4beta-Hydroxycholesterol

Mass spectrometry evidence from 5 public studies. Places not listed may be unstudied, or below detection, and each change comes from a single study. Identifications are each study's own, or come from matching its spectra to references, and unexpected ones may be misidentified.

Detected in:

blood plasma (Homo sapiens) | 2 studies
liver (Homo sapiens) | 1 study
RAW264.7 cells (Mus musculus) | 1 study
brain (Mus musculus) | 1 study
cortex (Mus musculus) | 1 study

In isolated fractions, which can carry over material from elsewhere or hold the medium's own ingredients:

RAW264.7 cells, dense microsomes (Mus musculus) | 1 study
RAW264.7 cells, mitochondria (Mus musculus) | 1 study
RAW264.7 cells, nucleus (Mus musculus) | 1 study
RAW264.7 cells, plasma membrane (Mus musculus) | 1 study